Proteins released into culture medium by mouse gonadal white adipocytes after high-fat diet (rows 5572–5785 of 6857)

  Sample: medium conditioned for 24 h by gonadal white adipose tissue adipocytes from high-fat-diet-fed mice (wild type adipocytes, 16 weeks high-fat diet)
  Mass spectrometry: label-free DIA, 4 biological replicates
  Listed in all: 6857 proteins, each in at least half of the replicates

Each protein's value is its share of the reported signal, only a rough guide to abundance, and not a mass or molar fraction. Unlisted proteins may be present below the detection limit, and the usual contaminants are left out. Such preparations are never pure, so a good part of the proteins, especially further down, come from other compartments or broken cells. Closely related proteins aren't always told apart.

| Rank | Gene | Share (ppm) | Detected in | Annotated in |
| --- | --- | --- | --- | --- |
| 5572 | Rtn4ip1 | 5.1 | 4/4 | mitochondrion |
| 5573 | Icmt | 5.1 | 4/4 | endoplasmic reticulum |
| 5574 | Alg1 | 5.1 | 4/4 | endoplasmic reticulum |
| 5575 | Mcur1 | 5.1 | 3/4 | mitochondrion |
| 5576 | Dph5 | 5.1 | 4/4 |  |
| 5577 | Pum1 | 5.1 | 4/4 | cytoplasm and p-body |
| 5578 | Inpp4a | 5.1 | 4/4 | early endosome membrane and recycling endosome membrane |
| 5579 | Rab12 | 5.1 | 4/4 | recycling endosome membrane and lysosome |
| 5580 | Asf1a | 5.1 | 4/4 | nucleus and chromosome |
| 5581 | Card9 | 5.1 | 4/4 | cytoplasm |
| 5582 | Ttc4 | 5.1 | 4/4 | nucleus and nucleoplasm |
| 5583 | Iws1 | 5.1 | 4/4 | nucleus |
| 5584 | Mrpl9 | 5.1 | 4/4 | mitochondrion |
| 5585 | Tnip2 | 5.1 | 4/4 | cytoplasm |
| 5586 | Rnaseh2c | 5.1 | 4/4 | nucleus |
| 5587 | Abi3 | 5.1 | 3/4 | cytoplasm |
| 5588 | Togaram1 | 5.1 | 4/4 | cell projection and cilium |
| 5589 | Lcat | 5.1 | 4/4 | secreted |
| 5590 | Snx7 | 5.1 | 4/4 | early endosome membrane |
| 5591 | Ccndbp1 | 5.1 | 4/4 | cytoplasm and nucleus |
| 5592 | Gdpd4 | 5.1 | 3/4 | cytoplasm and membrane |
| 5593 | Cebpb | 5.1 | 4/4 | nucleus and cytoplasm |
| 5594 | Cdk13 | 5 | 4/4 | nucleus |
| 5595 | Pcmtd1 | 5 | 4/4 | cytoplasm and membrane |
| 5596 | Thoc3 | 5 | 4/4 | nucleus |
| 5597 | Hgh1 | 5 | 4/4 |  |
| 5598 | Spg11 | 5 | 4/4 | cytoplasm and cytosol |
| 5599 | Pola2 | 5 | 4/4 | nucleus |
| 5600 | Mrps25 | 5 | 4/4 | mitochondrion |
| 5601 | Dars2 | 5 | 4/4 | mitochondrion |
| 5602 | Flvcr1 | 5 | 3/4 | cell membrane and mitochondrion |
| 5603 | Slc36a1 | 5 | 4/4 | cell membrane and apical cell membrane |
| 5604 | Nmnat3 | 5 | 4/4 | mitochondrion |
| 5605 | Fbxl15 | 5 | 4/4 | cytoplasm |
| 5606 | Patl1 | 5 | 4/4 | cytoplasm and p-body |
| 5607 | Adgrf5 | 5 | 4/4 | cell membrane |
| 5608 | Xrn1 | 5 | 4/4 | cytoplasm |
| 5609 | Ranbp6 | 5 | 4/4 | cytoplasm and nucleus |
| 5610 | Oma1 | 5 | 4/4 | mitochondrion |
| 5611 | Uxt | 5 | 3/4 | cytoplasm and nucleus |
| 5612 | Hspb7 | 5 | 4/4 | cytoplasm and nucleus |
| 5613 | Pi4kb | 5 | 4/4 | endomembrane system and mitochondrion |
| 5614 | Lpcat2 | 5 | 4/4 | endoplasmic reticulum and Golgi |
| 5615 | Sat2 | 5 | 4/4 | cytoplasm |
| 5616 | Telo2 | 5 | 3/4 | cytoplasm and membrane |
| 5617 | Itgb4 | 4.9 | 4/4 | cell membrane and cell junction |
| 5618 | Dock5 | 4.9 | 4/4 | cytoplasm and cell membrane |
| 5619 | Bop1 | 4.9 | 4/4 | nucleus and nucleolus |
| 5620 | Carnmt1 | 4.9 | 4/4 | cytoplasm and cytosol |
| 5621 | Mrps31 | 4.9 | 4/4 | mitochondrion |
| 5622 | Snx33 | 4.9 | 3/4 | cytoplasm and cytosol |
| 5623 | Sidt2 | 4.9 | 4/4 | lysosome and cell membrane |
| 5624 | Dis3l | 4.9 | 4/4 | cytoplasm |
| 5625 | Utp3 | 4.9 | 4/4 | nucleus and nucleolus |
| 5626 | Slc7a6os | 4.9 | 4/4 | cytoplasm and nucleus |
| 5627 | Lage3 | 4.9 | 3/4 | cytoplasm and nucleus |
| 5628 | Gtf3c2 | 4.9 | 4/4 | nucleus |
| 5629 | Csnk1g1 | 4.9 | 3/4 | cytoplasm |
| 5630 | Dgkd | 4.9 | 4/4 | cell membrane and membrane |
| 5631 | Timm17a | 4.9 | 4/4 | mitochondrion |
| 5632 | Sergef | 4.9 | 4/4 | cytoplasm and nucleus |
| 5633 | Wdfy3 | 4.9 | 4/4 | nucleus and cytoplasm |
| 5634 | Abcb7 | 4.9 | 4/4 | mitochondrion |
| 5635 | Mon1a | 4.9 | 4/4 |  |
| 5636 | Ctc1 | 4.9 | 4/4 | nucleus and chromosome |
| 5637 | Map2k6 | 4.9 | 4/4 | nucleus and cytoplasm |
| 5638 | Ube3b | 4.9 | 4/4 | postsynaptic density |
| 5639 | Wfdc8 | 4.9 | 4/4 |  |
| 5640 | Sirpb1c | 4.8 | 4/4 |  |
| 5641 | Oser1 | 4.8 | 3/4 |  |
| 5642 | Tspan31 | 4.8 | 4/4 | membrane |
| 5643 | Cfdp1 | 4.8 | 4/4 | chromosome and centromere |
| 5644 | Gucy1b1 | 4.8 | 4/4 | cytoplasm |
| 5645 | Mkrn1 | 4.8 | 4/4 |  |
| 5646 | Kif3b | 4.8 | 4/4 | cytoplasm and cytoskeleton |
| 5647 | Mrps30 | 4.8 | 4/4 | mitochondrion |
| 5648 | Gab2 | 4.8 | 4/4 | cytoplasm and cell membrane |
| 5649 | Fyn | 4.8 | 4/4 | cytoplasm and nucleus |
| 5650 | Mrpl49 | 4.8 | 4/4 | mitochondrion |
| 5651 | Mrpl47 | 4.8 | 4/4 | mitochondrion |
| 5652 | Lrp6 | 4.8 | 4/4 | cell membrane and endoplasmic reticulum |
| 5653 | Rnf123 | 4.8 | 4/4 | cytoplasm |
| 5654 | Mrpl58 | 4.8 | 4/4 | mitochondrion |
| 5655 | Ift172 | 4.8 | 3/4 | cell projection and cilium |
| 5656 | Dph1 | 4.8 | 4/4 | nucleus and cytoplasm |
| 5657 | Ppp1r37 | 4.8 | 4/4 |  |
| 5658 | Pcbp2 | 4.8 | 3/4 |  |
| 5659 | Oip5 | 4.8 | 3/4 | nucleus and chromosome |
| 5660 | Masp2 | 4.8 | 4/4 | secreted |
| 5661 | Nox1 | 4.8 | 4/4 | cell projection and invadopodium membrane |
| 5662 | Dyrk1a | 4.8 | 4/4 | nucleus |
| 5663 | Plk1 | 4.8 | 4/4 | nucleus and chromosome |
| 5664 | Ascc2 | 4.7 | 4/4 | nucleus |
| 5665 | Trim3 | 4.7 | 4/4 | cytoplasm and early endosome |
| 5666 | Ncor2 | 4.7 | 4/4 | nucleus |
| 5667 | Hps5 | 4.7 | 4/4 | cytoplasm and cytosol |
| 5668 | Gskip | 4.7 | 4/4 | cytoplasm and nucleus |
| 5669 | Prex1 | 4.7 | 4/4 | cytoplasm and cytosol |
| 5670 | F8a1 | 4.7 | 4/4 | cytoplasm and nucleus |
| 5671 | Ak9 | 4.7 | 4/4 | cytoplasm and nucleus |
| 5672 | Satb1 | 4.7 | 4/4 | nucleus and pml body |
| 5673 | Mrpl10 | 4.7 | 4/4 | mitochondrion |
| 5674 | Clk3 | 4.7 | 4/4 | nucleus and cytoplasm |
| 5675 | Kidins220 | 4.7 | 4/4 |  |
| 5676 | Cfap36 | 4.7 | 4/4 | nucleus and cytoplasm |
| 5677 | Mamld1 | 4.7 | 4/4 | nucleus |
| 5678 | Nfxl1 | 4.7 | 4/4 |  |
| 5679 | Mef2a | 4.7 | 4/4 | nucleus |
| 5680 | Bysl | 4.7 | 4/4 | cytoplasm and nucleus |
| 5681 | Paqr4 | 4.7 | 4/4 | Golgi |
| 5682 | Tstd3 | 4.7 | 4/4 |  |
| 5683 | Rrm2b | 4.7 | 4/4 | cytoplasm and nucleus |
| 5684 | Pten | 4.7 | 4/4 | cytoplasm and nucleus |
| 5685 | Trmt1 | 4.7 | 3/4 | mitochondrion and nucleus |
| 5686 | Abcc5 | 4.7 | 3/4 | basolateral cell membrane and Golgi |
| 5687 | Lcorl | 4.7 | 4/4 |  |
| 5688 | Arhgap21 | 4.6 | 4/4 | Golgi and cell junction |
| 5689 | Gas6 | 4.6 | 4/4 | secreted |
| 5690 | Ptk7 | 4.6 | 4/4 | membrane and cell junction |
| 5691 | Fhip1b | 4.6 | 4/4 |  |
| 5692 | Cars2 | 4.6 | 4/4 | mitochondrion |
| 5693 | Mad2l1bp | 4.6 | 3/4 | nucleus and nucleoplasm |
| 5694 | Gdap2 | 4.6 | 4/4 |  |
| 5695 | Mtmr3 | 4.6 | 4/4 | cytoplasm and cytosol |
| 5696 | Hemk2 | 4.6 | 4/4 | nucleus |
| 5697 | Fuca2 | 4.6 | 4/4 | secreted |
| 5698 | Smim14 | 4.6 | 4/4 | endoplasmic reticulum |
| 5699 | Lars2 | 4.6 | 4/4 | mitochondrion |
| 5700 | Cfap418 | 4.6 | 4/4 | cytoplasm and photoreceptor inner segment |
| 5701 | Bloc1s6 | 4.6 | 4/4 | cytoplasm and membrane |
| 5702 | Rubcn | 4.6 | 3/4 | late endosome and lysosome |
| 5703 | Fam50a | 4.6 | 4/4 | nucleus |
| 5704 | Gatad2b | 4.6 | 4/4 | nucleus and chromosome |
| 5705 | Helb | 4.6 | 4/4 | nucleus and cytoplasm |
| 5706 | Nmt2 | 4.6 | 4/4 | cytoplasm and membrane |
| 5707 | Top2a | 4.6 | 4/4 | cytoplasm and nucleus |
| 5708 | Csnk1a1 | 4.6 | 4/4 | cytoplasm and cytoskeleton |
| 5709 | Atn1 | 4.6 | 4/4 | cytoplasm and perinuclear region |
| 5710 | Rbsn | 4.6 | 4/4 | cell membrane and early endosome membrane |
| 5711 | Aven | 4.6 | 4/4 | endomembrane system |
| 5712 | Prkx | 4.6 | 4/4 | cytoplasm and nucleus |
| 5713 | Qrich1 | 4.6 | 4/4 | nucleus and cytoplasm |
| 5714 | Lrrc8d | 4.6 | 4/4 | cell membrane and endoplasmic reticulum |
| 5715 | Zmynd8 | 4.6 | 4/4 |  |
| 5716 | Map1b | 4.5 | 4/4 | cytoplasm and cytoskeleton |
| 5717 | Tex10 | 4.5 | 4/4 | nucleus and nucleolus |
| 5718 | Slc43a3 | 4.5 | 4/4 | basolateral cell membrane |
| 5719 | Dnajc25 | 4.5 | 4/4 | membrane |
| 5720 | Cd40 | 4.5 | 4/4 | cell membrane and secreted |
| 5721 | Poldip3 | 4.5 | 4/4 | nucleus and cytoplasm |
| 5722 | Ptgs1 | 4.5 | 4/4 | microsome membrane and endoplasmic reticulum |
| 5723 | Cdc123 | 4.5 | 4/4 | cytoplasm |
| 5724 | Spats2 | 4.5 | 4/4 | cytoplasm |
| 5725 | Ddx47 | 4.5 | 4/4 | nucleus and nucleolus |
| 5726 | Dnmbp | 4.5 | 4/4 | cytoplasm and Golgi |
| 5727 | Map3k7 | 4.5 | 4/4 | cytoplasm and cell membrane |
| 5728 | Mrpl53 | 4.5 | 4/4 | mitochondrion |
| 5729 | Sestd1 | 4.5 | 4/4 |  |
| 5730 | Tmem214 | 4.5 | 4/4 | endoplasmic reticulum |
| 5731 | Hebp2 | 4.5 | 4/4 | cytoplasm and mitochondrion |
| 5732 | Sh2b2 | 4.5 | 4/4 | cytoplasm and cell membrane |
| 5733 | Msln | 4.5 | 4/4 | cell membrane and Golgi |
| 5734 | Ehmt1 | 4.5 | 4/4 | nucleus and chromosome |
| 5735 | Gca | 4.5 | 4/4 | cytoplasm and cytoplasmic granule membrane |
| 5736 | Crebbp | 4.5 | 4/4 | cytoplasm and nucleus |
| 5737 | Abhd17b | 4.5 | 4/4 | cell membrane and recycling endosome membrane |
| 5738 | Rc3h2 | 4.5 | 4/4 | cytoplasm and p-body |
| 5739 | Tsc1 | 4.5 | 4/4 | lysosome and cytoplasm |
| 5740 | Appl2 | 4.5 | 4/4 | early endosome membrane and nucleus |
| 5741 | Ube2s | 4.5 | 3/4 |  |
| 5742 | Mrpl15 | 4.5 | 4/4 | mitochondrion |
| 5743 | Yme1l1 | 4.5 | 4/4 | mitochondrion |
| 5744 | Gulp1 | 4.5 | 4/4 | cytoplasm |
| 5745 | Mblac2 | 4.5 | 4/4 | endoplasmic reticulum and cell membrane |
| 5746 | Pogz | 4.5 | 4/4 | nucleus and chromosome |
| 5747 | Smg9 | 4.5 | 4/4 |  |
| 5748 | Lrrk2 | 4.5 | 4/4 | cytoplasmic vesicle and perikaryon |
| 5749 | Osbpl3 | 4.4 | 4/4 | endoplasmic reticulum and cytoplasm |
| 5750 | Mtmr10 | 4.4 | 4/4 |  |
| 5751 | Pla2g6 | 4.4 | 4/4 | cytoplasm and cell membrane |
| 5752 | Cyp27a1 | 4.4 | 4/4 | mitochondrion |
| 5753 | Ctu1 | 4.4 | 4/4 | cytoplasm |
| 5754 | Itgb3 | 4.4 | 4/4 | cell membrane and cell projection |
| 5755 | Cdnf | 4.4 | 4/4 | secreted |
| 5756 | Plekhm1 | 4.4 | 4/4 | autolysosome membrane and endosome membrane |
| 5757 | Pou2f1 | 4.4 | 4/4 | nucleus |
| 5758 | Tgfbrap1 | 4.4 | 4/4 | cytoplasm and early endosome |
| 5759 | Fip1l1 | 4.4 | 4/4 | nucleus |
| 5760 | Tnfsf12 | 4.4 | 4/4 | cell membrane and secreted |
| 5761 | Tifa | 4.4 | 4/4 | cytoplasm |
| 5762 | Tpst2 | 4.4 | 4/4 | Golgi |
| 5763 | Rpa2 | 4.4 | 4/4 | nucleus and pml body |
| 5764 | Tatdn3 | 4.4 | 4/4 | nucleus |
| 5765 | Ankrd50 | 4.4 | 3/4 |  |
| 5766 | Ilrun | 4.4 | 4/4 | cytoplasm and nucleus |
| 5767 | Gfod1 | 4.4 | 4/4 | secreted |
| 5768 | Ninj1 | 4.4 | 4/4 | cell membrane and synaptic cell membrane |
| 5769 | Hsd3b6 | 4.4 | 4/4 | endoplasmic reticulum and mitochondrion |
| 5770 | Ap5s1 | 4.4 | 4/4 | cytoplasm and cytosol |
| 5771 | Mitd1 | 4.4 | 3/4 | late endosome membrane and midbody |
| 5772 | L2hgdh | 4.4 | 4/4 | mitochondrion |
| 5773 | Msl1 | 4.4 | 4/4 | nucleus and nucleoplasm |
| 5774 | Mrps2 | 4.4 | 4/4 | mitochondrion |
| 5775 | Ptpn7 | 4.4 | 4/4 | cytoplasm and cytoskeleton |
| 5776 | Cmtr1 | 4.4 | 4/4 | nucleus |
| 5777 | Qrsl1 | 4.4 | 4/4 | mitochondrion |
| 5778 | Chst14 | 4.4 | 4/4 | Golgi |
| 5779 | Stim2 | 4.3 | 3/4 | endoplasmic reticulum |
| 5780 | Pnisr | 4.3 | 4/4 | nucleus |
| 5781 | Rbks | 4.3 | 4/4 | cytoplasm and nucleus |
| 5782 | Sdhaf2 | 4.3 | 4/4 | mitochondrion |
| 5783 | Dhx38 | 4.3 | 4/4 |  |
| 5784 | Cfap20 | 4.3 | 4/4 | nucleus and cytoplasm |
| 5785 | Eln | 4.3 | 4/4 | secreted and extracellular space |